Title: Saccharomyces cerevisiae PET123 – Small ribosomal subunit protein mS26

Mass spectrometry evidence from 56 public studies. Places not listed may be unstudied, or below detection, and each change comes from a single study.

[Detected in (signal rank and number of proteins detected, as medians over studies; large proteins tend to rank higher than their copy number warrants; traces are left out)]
* meiotic cells  rank 250 of 2600 (1 study)
* cultured cells  rank 1600 of 3700 (45 studies, middle half 1000 to 1800)
* colonies  rank 1400 of 2500 (1 study)

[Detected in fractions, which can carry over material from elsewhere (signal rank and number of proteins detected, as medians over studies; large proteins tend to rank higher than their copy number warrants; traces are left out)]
* cultured cells, mitochondria  rank 230 of 2000 (6 studies, 140 to 470)
* cultured cells, 3,000 g pellet  rank 660 of 3900 (1 study)
* cultured cells, vacuoles  rank 520 of 2100 (1 study)
* cultured cells, 1,000 g pellet  rank 760 of 3900 (1 study)
* cultured cells, nucleus  rank 910 of 3300 (1 study)

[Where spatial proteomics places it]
* mitochondrion  yeast cells

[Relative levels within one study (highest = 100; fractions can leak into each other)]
* fractions of cultured cells: crude membranes 100, whole 76, carbonate-washed membranes 17, ER membranes, Rtn1 immunoisolation 17
* fractions of cultured cells: 3,000 g pellet 100, 1,000 g pellet 66, 6,000 g pellet 18, 12,000 g pellet 1

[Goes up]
* Saccharomyces cerevisiae cells | ethanol vs glucose as carbon source, wild type | 2.4x (n=4)

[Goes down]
* Saccharomyces cerevisiae cells | 2 h recovery vs YPE growth, wild type | 1.5x (n=3)
* diploid SK1 budding yeast cells | 10 h vs 0 h in sporulation medium | 1.7x (n=3)
* mitochondria isolated from Saccharomyces cerevisiae YPH499 cells | 37 °C vs 23 °C in wild type | 1.9x (n=4)

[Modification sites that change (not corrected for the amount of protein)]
* S24 phosphorylation (P17558): Saccharomyces cerevisiae wild-type cells grown in synthetic dextrose complete medium | nitrogen starvation vs exponential growth, wild type | 9.9x lower (n=6)